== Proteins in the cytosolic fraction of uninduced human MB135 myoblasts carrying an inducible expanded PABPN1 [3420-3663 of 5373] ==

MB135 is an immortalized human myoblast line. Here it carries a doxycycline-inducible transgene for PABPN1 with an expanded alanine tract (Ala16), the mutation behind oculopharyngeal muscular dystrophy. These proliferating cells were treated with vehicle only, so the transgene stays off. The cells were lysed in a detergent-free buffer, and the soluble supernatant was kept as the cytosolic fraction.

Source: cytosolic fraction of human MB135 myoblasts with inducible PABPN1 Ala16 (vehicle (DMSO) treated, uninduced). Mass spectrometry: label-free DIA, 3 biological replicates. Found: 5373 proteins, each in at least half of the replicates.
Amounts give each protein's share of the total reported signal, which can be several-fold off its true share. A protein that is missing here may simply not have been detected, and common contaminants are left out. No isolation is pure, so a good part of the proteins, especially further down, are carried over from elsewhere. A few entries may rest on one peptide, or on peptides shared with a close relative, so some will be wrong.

gene,name,abundance (ppm),annotated in
FBXL8,F-box/LRR-repeat protein 8,20,
PPIC,Peptidyl-prolyl cis-trans isomerase C,20,cytoplasm
PAPOLA,Poly(A) polymerase alpha,20,cytoplasm and nucleus
HSPB8,Heat shock protein beta-8,20,cytoplasm and nucleus
NEGR1,Neuronal growth regulator 1,20,cell membrane
SLC1A4,Neutral amino acid transporter A,20,membrane and melanosome
ACAP2,"Arf-GAP with coiled-coil, ANK repeat and PH domain-containing protein 2",20,cell membrane and endosome membrane
APP,Amyloid-beta precursor protein,20,cell membrane and membrane
PYCR3,Pyrroline-5-carboxylate reductase 3,20,cytoplasm
EIF2B2,Translation initiation factor eIF2B subunit beta,20,cytoplasm and cytosol
INPP4A,Inositol polyphosphate-4-phosphatase type I A,20,early endosome membrane and recycling endosome membrane
SNW1,SNW domain-containing protein 1,20,nucleus
MEAK7,MTOR-associated protein MEAK7,20,membrane and cytoplasm
SHD,SH2 domain-containing adapter protein D,20,
SLC1A3,Excitatory amino acid transporter 1,20,cell membrane
STAMBPL1,AMSH-like protease,20,
EXOSC3,Exosome complex component RRP40,20,cytoplasm and nucleus
ACOT8,Acyl-coenzyme A thioesterase 8,20,peroxisome
CYP20A1,Cytochrome P450 20A1,20,membrane
HSP90AA4P,Putative heat shock protein HSP 90-alpha A4,20,cytoplasm
PITHD1,PITH domain-containing protein 1,20,cytoplasm
COG1,Conserved oligomeric Golgi complex subunit 1,20,Golgi
MYBBP1A,Myb-binding protein 1A,20,cytoplasm and nucleus
CLUH,Clustered mitochondria protein homolog,20,cytoplasm and cytoplasmic granule
AQR,RNA helicase aquarius,20,nucleus and nucleoplasm
QTRT1,Queuine tRNA-ribosyltransferase catalytic subunit 1,20,cytoplasm and mitochondrion
LYRM2,LYR motif-containing protein 2,20,mitochondrion
RBM33,RNA-binding protein 33,20,nucleus and cytoplasm
MIA2,Melanoma inhibitory activity protein 2,20,endoplasmic reticulum
PHAX,Phosphorylated adapter RNA export protein,20,nucleus and nucleoplasm
DOK1,Docking protein 1,20,cytoplasm and nucleus
MEF2D,Myocyte-specific enhancer factor 2D,20,nucleus
PPIF,"Peptidyl-prolyl cis-trans isomerase F, mitochondrial",20,mitochondrion
BNIP3L/BNIP3,BCL2/adenovirus E1B 19 kDa protein-interacting protein 3-like,20,nucleus and endoplasmic reticulum
SNX7,Sorting nexin-7,20,early endosome membrane
PDCL3,Phosducin-like protein 3,20,cytoplasm and perinuclear region
ZHX3/ZHX2,Zinc fingers and homeoboxes protein 3,20,nucleus
ZC3HC1,Zinc finger C3HC-type protein 1,20,nucleus
PTAR1,Protein prenyltransferase alpha subunit repeat-containing protein 1,20,
CDC23,Cell division cycle protein 23 homolog,20,
ALDH1L1,Cytosolic 10-formyltetrahydrofolate dehydrogenase,20,cytoplasm and cytosol
AFDN,Afadin,20,cell junction and adherens junction
HEATR3,HEAT repeat-containing protein 3,20,
RNF220,E3 ubiquitin-protein ligase RNF220,20,cytoplasm and nucleus
COG2,Conserved oligomeric Golgi complex subunit 2,20,Golgi
METTL2B,tRNA N(3)-cytidine methyltransferase METTL2B,20,cytoplasm
PCYT2,Ethanolamine-phosphate cytidylyltransferase,20,
YIPF4,Protein YIPF4,20,Golgi
MRPS5,Small ribosomal subunit protein uS5m,19,mitochondrion
SGCB,Beta-sarcoglycan,19,cell membrane and sarcolemma
OSBPL3,Oxysterol-binding protein-related protein 3,19,endoplasmic reticulum and cytoplasm
CPSF2,Cleavage and polyadenylation specificity factor subunit 2,19,nucleus
RMDN3,Regulator of microtubule dynamics protein 3,19,mitochondrion and cytoplasm
ANKRD13A,Ankyrin repeat domain-containing protein 13A,19,cell membrane and late endosome
GLTP,Glycolipid transfer protein,19,cytoplasm
WASHC3,WASH complex subunit 3,19,early endosome
GSTM3,Glutathione S-transferase Mu 3,19,cytoplasm
ITGB3,Integrin beta-3,19,cell membrane and cell projection
MSMO1,Methylsterol monooxygenase 1,19,endoplasmic reticulum
DHX16,Pre-mRNA-splicing factor ATP-dependent RNA helicase DHX16,19,nucleus and nucleoplasm
INPP4B,Inositol polyphosphate 4-phosphatase type II,19,
UBTD1,Ubiquitin domain-containing protein 1,19,
PPIG,Peptidyl-prolyl cis-trans isomerase G,19,nucleus
OGFOD3,2-oxoglutarate and iron-dependent oxygenase domain-containing protein 3,19,membrane
EMC9,ER membrane protein complex subunit 9,19,endoplasmic reticulum
SELENOF,Selenoprotein F,19,endoplasmic reticulum
WDR3,WD repeat-containing protein 3,19,nucleus and nucleolus
AXL,Tyrosine-protein kinase receptor UFO,19,cell membrane
GSTT2/GSTT2B,Glutathione S-transferase theta-2,19,cytoplasm and cytosol
PHF6,PHD finger protein 6,19,nucleus and nucleolus
DEGS1,Sphingolipid delta(4)-desaturase DES1,19,mitochondrion and endoplasmic reticulum
PARD3,Partitioning defective 3 homolog,19,cytoplasm and endomembrane system
OPTN,Optineurin,19,cytoplasm and perinuclear region
RALY,RNA-binding protein Raly,19,nucleus
THTPA,Thiamine-triphosphatase,19,cytoplasm
PDHX,"Pyruvate dehydrogenase protein X component, mitochondrial",19,mitochondrion
MYMX,Protein myomixer,19,cell membrane
MRAS,Ras-related protein M-Ras,19,cell membrane
DYNLRB1,Dynein light chain roadblock-type 1,19,cytoplasm and cytoskeleton
NAXD,ATP-dependent (S)-NAD(P)H-hydrate dehydratase,19,mitochondrion
SYMPK,Symplekin,19,cytoplasm and cytoskeleton
RPAP2,Putative RNA polymerase II subunit B1 CTD phosphatase RPAP2,19,cytoplasm and nucleus
STXBP6,Syntaxin-binding protein 6,19,cytoplasm and membrane
SHOC2,Leucine-rich repeat protein SHOC-2,19,cytoplasm and nucleus
CTTNBP2NL,CTTNBP2 N-terminal-like protein,19,cell projection and lamellipodium
C3,Complement C3,19,secreted and cell surface
NUP188,Nucleoporin NUP188,19,nucleus and nuclear pore complex
IGBP1,Immunoglobulin-binding protein 1,19,cytoplasm
VPS52,Vacuolar protein sorting-associated protein 52 homolog,19,Golgi and endosome membrane
EXOC7,Exocyst complex component 7,19,cytoplasm and cytosol
SORBS1,Sorbin and SH3 domain-containing protein 1,19,cell junction and adherens junction
PEX3,Peroxisomal biogenesis factor 3,19,peroxisome
ISY1,Pre-mRNA-splicing factor ISY1 homolog,19,nucleus
VAMP7,Vesicle-associated membrane protein 7,19,cytoplasmic vesicle and secretory vesicle membrane
AGO1,Protein argonaute-1,19,cytoplasm and p-body
CEP55,Centrosomal protein of 55 kDa,19,cytoplasm and cytoskeleton
WDR82,WD repeat-containing protein 82,19,nucleus and chromosome
KIFC1,Kinesin-like protein KIFC1,19,nucleus and cytoplasm
COG5,Conserved oligomeric Golgi complex subunit 5,19,cytoplasm and cytosol
LEMD2,LEM domain-containing protein 2,19,nucleus and cytoplasm
NIF3L1,NIF3-like protein 1,19,cytoplasm and nucleus
PPL,Periplakin,19,cell junction and desmosome
RAD21,Double-strand-break repair protein rad21 homolog,19,nucleus and chromosome
FOXO3,Forkhead box protein O3,19,cytoplasm and cytosol
HSDL1,Inactive hydroxysteroid dehydrogenase-like protein 1,19,mitochondrion
LMBRD2,G-protein coupled receptor-associated protein LMBRD2,19,cell membrane
NDUFAF3,NADH dehydrogenase [ubiquinone] 1 alpha subcomplex assembly factor 3,19,nucleus and mitochondrion
ACYP2,Acylphosphatase-2,19,
TANC2,Protein TANC2,19,cell projection and dendritic spine
CROT,Peroxisomal carnitine O-octanoyltransferase,19,peroxisome
PRKCI,Protein kinase C iota type,19,cytoplasm and membrane
RNF181,E3 ubiquitin-protein ligase RNF181,19,
STK3,Serine/threonine-protein kinase 3,19,cytoplasm and nucleus
OAS3,2'-5'-oligoadenylate synthase 3,19,cytoplasm and nucleus
TIMM23,Mitochondrial import inner membrane translocase subunit Tim23,19,mitochondrion
POLR2A,DNA-directed RNA polymerase II subunit RPB1,19,nucleus and cytoplasm
PLAT,Tissue-type plasminogen activator,19,secreted and extracellular space
XPO4,Exportin-4,19,cytoplasm and nucleus
TAB1,TGF-beta-activated kinase 1 and MAP3K7-binding protein 1,19,cytoplasm and cytosol
PIP4P2,"Type 2 phosphatidylinositol 4,5-bisphosphate 4-phosphatase",19,late endosome membrane and lysosome
SRA1,Steroid receptor RNA activator 1,19,nucleus and cytoplasm
POLD3,DNA polymerase delta subunit 3,19,cytoplasm and nucleus
DMD,Dystrophin,18,cell membrane and sarcolemma
NAA35,"N-alpha-acetyltransferase 35, NatC auxiliary subunit",18,cytoplasm
SART1,U4/U6.U5 tri-snRNP-associated protein 1,18,nucleus
DDX10,Probable ATP-dependent RNA helicase DDX10,18,cytoplasm and nucleus
MLF2,Myeloid leukemia factor 2,18,cytoplasm and nucleus
FGD4,"FYVE, RhoGEF and PH domain-containing protein 4",18,cytoplasm and cytoskeleton
LRBA,Lipopolysaccharide-responsive and beige-like anchor protein,18,cell membrane and endoplasmic reticulum
AAGAB,Alpha- and gamma-adaptin-binding protein p34,18,cytoplasm and cytosol
NAA30,N-alpha-acetyltransferase 30,18,cytoplasm and nucleus
BTAF1,TATA-binding protein-associated factor 172,18,nucleus
OLFML3,Olfactomedin-like protein 3,18,secreted
MTR,Methionine synthase,18,cytoplasm
BTNL2,Butyrophilin-like protein 2,18,membrane
MCCC1,"Methylcrotonoyl-CoA carboxylase subunit alpha, mitochondrial",18,mitochondrion
NOP14,Nucleolar protein 14,18,nucleus and nucleolus
CEP41,Centrosomal protein of 41 kDa,18,cytoplasm and cytoskeleton
RIN1,Ras and Rab interactor 1,18,cytoplasm and membrane
UBAC2,Ubiquitin-associated domain-containing protein 2,18,endoplasmic reticulum
AKAP12,A-kinase anchor protein 12,18,cytoplasm and cell cortex
FNTB,Protein farnesyltransferase subunit beta,18,
FMR1,Fragile X messenger ribonucleoprotein 1,18,cytoplasm and cytoplasmic ribonucleoprotein granule
STAU2,Double-stranded RNA-binding protein Staufen homolog 2,18,cytoplasm and nucleus
ACSF2,"Medium-chain acyl-CoA ligase ACSF2, mitochondrial",18,mitochondrion
IFI35,Interferon-induced 35 kDa protein,18,cytoplasm and nucleus
CEBPZ,CCAAT/enhancer-binding protein zeta,18,nucleus
CNOT7,CCR4-NOT transcription complex subunit 7,18,nucleus and cytoplasm
YTHDC1,YTH domain-containing protein 1,18,nucleus
MARK2,Serine/threonine-protein kinase MARK2,18,cell membrane and cytoplasm
THUMPD3,tRNA (guanine(6)-N(2))-methyltransferase THUMP3,18,cytoplasm
GNPDA2,Glucosamine-6-phosphate deaminase 2,18,cytoplasm
RALBP1,RalA-binding protein 1,18,cell membrane and cytoplasm
RACGAP1,Rac GTPase-activating protein 1,18,nucleus and cytoplasm
COX7A2L,"Cytochrome c oxidase subunit 7A2-like, mitochondrial",18,mitochondrion
BCL3,B-cell lymphoma 3 protein,18,nucleus and cytoplasm
DCTN6,Dynactin subunit 6,18,cytoplasm and cytoskeleton
EXOSC4,Exosome complex component RRP41,18,cytoplasm and nucleus
CDC73,Parafibromin,18,nucleus
AGTRAP,Type-1 angiotensin II receptor-associated protein,18,endoplasmic reticulum and Golgi
WDR11,WD repeat-containing protein 11,18,cytoplasm and cytoskeleton
SELENOH,Selenoprotein H,18,
TRIP11,Thyroid receptor-interacting protein 11,18,Golgi and cytoplasm
ABCB10,"ATP-binding cassette sub-family B member 10, mitochondrial",18,mitochondrion
MAP1LC3A,Microtubule-associated protein 1 light chain 3 alpha,18,cytoplasmic vesicle and autophagosome membrane
TRMT61A,tRNA (adenine(58)-N(1))-methyltransferase catalytic subunit TRMT61A,18,nucleus
FHIP2A,FHF complex subunit HOOK interacting protein 2A,18,
HEMK2,Methyltransferase HEMK2,18,nucleus
DCAF8,DDB1- and CUL4-associated factor 8,18,nucleus and cytoplasm
CNOT9,CCR4-NOT transcription complex subunit 9,18,nucleus and cytoplasm
ADIRF,Adipogenesis regulatory factor,18,nucleus
PIK3C3,Phosphatidylinositol 3-kinase catalytic subunit type 3,18,midbody and late endosome
STXBP5,Syntaxin-binding protein 5,18,cytoplasm and cell membrane
BABAM1,BRISC and BRCA1-A complex member 1,18,cytoplasm and nucleus
PSME3IP1,PSME3-interacting protein,18,nucleus
BLOC1S3,Biogenesis of lysosome-related organelles complex 1 subunit 3,18,cytoplasm
CYBC1,Cytochrome b-245 chaperone 1,18,endoplasmic reticulum
AKAP8L,A-kinase anchor protein 8-like,18,nucleus and pml body
MRPL28,Large ribosomal subunit protein bL28m,18,mitochondrion
UBA7,Ubiquitin-like modifier-activating enzyme 7,18,cytoplasm and nucleus
CD46,Membrane cofactor protein,18,cytoplasmic vesicle and secretory vesicle
TMEM104,Transmembrane protein 104,18,membrane
PIGK,GPI-anchor transamidase,18,endoplasmic reticulum
CIAO1,Probable cytosolic iron-sulfur protein assembly protein CIAO1,18,cytoplasm
GNB4,Guanine nucleotide-binding protein subunit beta-4,18,
NUSAP1,Nucleolar and spindle-associated protein 1,18,cytoplasm and nucleus
FLVCR2,Choline/ethanolamine transporter FLVCR2,18,cell membrane and mitochondrion
SRSF9,Serine/arginine-rich splicing factor 9,18,nucleus
SYDE1,Rho GTPase-activating protein SYDE1,18,
PPP4R3B/PPP4R3A,Serine/threonine-protein phosphatase 4 regulatory subunit 3B,18,cytoplasm and cytoskeleton
UBR1,E3 ubiquitin-protein ligase UBR1,18,cytoplasm and cytosol
PXDN,Peroxidasin homolog,18,secreted and extracellular space
STIM2,Stromal interaction molecule 2,17,endoplasmic reticulum
SMYD5,Protein-lysine N-trimethyltransferase SMYD5,17,cytoplasm
SLC9A1,Sodium/hydrogen exchanger 1,17,cell membrane and basolateral cell membrane
WDR7,WD repeat-containing protein 7,17,
RANBP9,Ran-binding protein 9,17,cytoplasm and nucleus
IPO8,Importin-8,17,cytoplasm and nucleus
GALM,Galactose mutarotase,17,cytoplasm
GOLGA5,Golgin subfamily A member 5,17,Golgi
TRMT1,tRNA (guanine(26)-N(2))-dimethyltransferase,17,mitochondrion and nucleus
ARRB1,Beta-arrestin-1,17,cytoplasm and nucleus
OCC1,Overexpressed in colon carcinoma 1 protein,17,
RRM2B,Ribonucleoside-diphosphate reductase subunit M2 B,17,cytoplasm and nucleus
PSMG2,Proteasome assembly chaperone 2,17,nucleus
LARP4,La-related protein 4,17,cytoplasm and stress granule
HINT3,Adenosine 5'-monophosphoramidase HINT3,17,cytoplasm and nucleus
MAP3K7CL,MAP3K7 C-terminal-like protein,17,
EYA3,Protein phosphatase EYA3,17,cytoplasm and nucleus
TSEN15,tRNA-splicing endonuclease subunit Sen15,17,nucleus and nucleolus
UBE4B,Ubiquitin conjugation factor E4 B,17,cytoplasm and nucleus
ZC3H4,Zinc finger CCCH domain-containing protein 4,17,chromosome
TSC22D4,TSC22 domain family protein 4,17,nucleus and cytoplasm
POLR3F,DNA-directed RNA polymerase III subunit RPC6,17,nucleus
DHRS7B,Dehydrogenase/reductase SDR family member 7B,17,endoplasmic reticulum
RNF31,E3 ubiquitin-protein ligase RNF31,17,cytoplasm
FUCA2,Plasma alpha-L-fucosidase,17,secreted
SAMD4B,Protein Smaug homolog 2,17,cytoplasm and nucleus
MAP3K5,Mitogen-activated protein kinase kinase kinase 5,17,cytoplasm and endoplasmic reticulum
FN3KRP,Ketosamine-3-kinase,17,
LAMTOR5,Ragulator complex protein LAMTOR5,17,lysosome and cytoplasm
NR2C2AP,Nuclear receptor 2C2-associated protein,17,nucleus
CCM2,Cerebral cavernous malformations 2 protein,17,cytoplasm
COMMD5,COMM domain-containing protein 5,17,cytoplasm and nucleus
BIRC2,Baculoviral IAP repeat-containing protein 2,17,cytoplasm and nucleus
PIP4K2B,Phosphatidylinositol 5-phosphate 4-kinase type-2 beta,17,endoplasmic reticulum and cell membrane
OS9,Protein OS-9,17,endoplasmic reticulum
DGKA,Diacylglycerol kinase alpha,17,cytoplasm and cytosol
CD2AP,CD2-associated protein,17,cytoplasm and cytoskeleton
IDUA,Alpha-L-iduronidase,17,lysosome
SLC25A46,Mitochondrial outer membrane protein SLC25A46,17,mitochondrion
B4GAT1,"Beta-1,4-glucuronyltransferase 1",17,Golgi
MTPAP,"Poly(A) RNA polymerase, mitochondrial",17,cytoplasm and mitochondrion
EDC3,Enhancer of mRNA-decapping protein 3,17,cytoplasm and p-body
ODR4,Protein odr-4 homolog,17,membrane
TRIM3,Tripartite motif-containing protein 3,17,cytoplasm and early endosome
COG6,Conserved oligomeric Golgi complex subunit 6,17,Golgi
NEDD1,Protein NEDD1,17,cytoplasm and cytoskeleton
CPSF3,Cleavage and polyadenylation specificity factor subunit 3,17,nucleus
UQCC1,Ubiquinol-cytochrome c reductase complex assembly factor 1,17,mitochondrion and cytoplasmic vesicle
IRF3,Interferon regulatory factor 3,17,cytoplasm and nucleus
CWF19L1,CWF19-like protein 1,17,
AKT2,RAC-beta serine/threonine-protein kinase,17,cytoplasm and nucleus
PAAF1,Proteasomal ATPase-associated factor 1,17,